== PRDX6 – Peroxiredoxin-6, Macaca mulatta [F7F6H0] ==

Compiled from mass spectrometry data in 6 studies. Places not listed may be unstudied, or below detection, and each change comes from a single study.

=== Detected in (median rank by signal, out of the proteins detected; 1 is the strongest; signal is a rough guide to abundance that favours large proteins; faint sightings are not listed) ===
kidney [#29 of 5900 (1 study)]
fallopian tube [#60 of 6400 (1 study)]
adrenal gland [#70 of 7100 (1 study)]
cecum [#70 of 6500 (1 study)]
hypothalamus [#96 of 6100 (1 study)]
pituitary gland [#110 of 7200 (1 study)]
lung [#130 of 6200 (1 study)]
ileocecum [#120 of 5300 (1 study)]
thymus [#150 of 6800 (1 study)]
spleen [#140 of 6400 (1 study)]
thyroid gland [#130 of 5000 (1 study)]
hippocampus [#140 of 5800 (1 study)]
skin of back [#140 of 5300 (1 study)]
uterus [#140 of 4800 (1 study)]
supramarginal gyrus [#160 of 6200 (1 study)]
liver [#150 of 4900 (1 study)]
superior temporal gyrus [#170 of 6000 (1 study)]
stomach [#180 of 6600 (1 study)]
dorsolateral prefrontal cortex [#79 of 1100 (1 study)]
ovary [#160 of 4400 (1 study)]
femoral vein [#140 of 3300 (1 study)]
frontal pole [#200 of 6000 (1 study)]
carotid artery [#170 of 4500 (1 study)]
primary visual cortex [#110 of 1200 (1 study)]
femoral artery [#190 of 3500 (1 study)]
entorhinal cortex [#120 of 1300 (1 study)]
duodenum [#260 of 5900 (1 study)]
facial skin [#210 of 3400 (1 study)]
skeletal muscle [#170 of 2000 (1 study)]
pancreas [#280 of 5300 (1 study)]
aortic arch [#290 of 4800 (1 study)]
heart [#240 of 3300 (1 study)]
seminal plasma [#170 of 1600 (1 study)]
cerebrospinal fluid [#490 of 750 (1 study)]

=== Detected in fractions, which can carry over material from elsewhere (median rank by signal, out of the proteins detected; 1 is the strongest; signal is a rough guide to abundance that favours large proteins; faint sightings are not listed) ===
lens nucleus, water-soluble fraction [#18 of 180 (1 study)]
lens nucleus, water-insoluble fraction [#28 of 270 (1 study)]
amniotic fluid, depleted of abundant proteins [#260 of 1300 (1 study)]

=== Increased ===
gestation day 110 vs day 85 — albumin-depleted amniotic fluid from pregnant rhesus macaques — 1.5x (n=7)
gestation day 135 vs day 85 — albumin-depleted amniotic fluid from pregnant rhesus macaques — 1.3x (n=7)